## Hemerythrin-like domain-containing protein (PP_0536) in Pseudomonas putida [Q88QF8]

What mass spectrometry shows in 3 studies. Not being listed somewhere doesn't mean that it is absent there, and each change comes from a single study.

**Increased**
• 0.5 g/L isoprenol vs glucose, in Pseudomonas putida KT2440 wild-type cells carrying plasmid pTE518: 1.6× (n=2)
• 1 g/L isoprenol vs glucose, in Pseudomonas putida KT2440 wild-type cells carrying plasmid pTE518: 1.5× (n=2)
• 24 h vs 8 h in deepwell plates, in Pseudomonas putida KT2440 engineered strain 2595: 6.8× (n=3)
• 48 h vs 8 h in deepwell plates, in Pseudomonas putida KT2440 engineered strain 2595: 8.1× (n=3); this study has 2 more such comparisons

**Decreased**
• gacA deletion vs parent strain, in engineered Pseudomonas putida KT2440 strain 2162 cells: 10× (n=4)
• 50 uM PQQ vs DMSO, start-phase culture, in Pseudomonas putida KT2440 cells: 2.3× (n=4)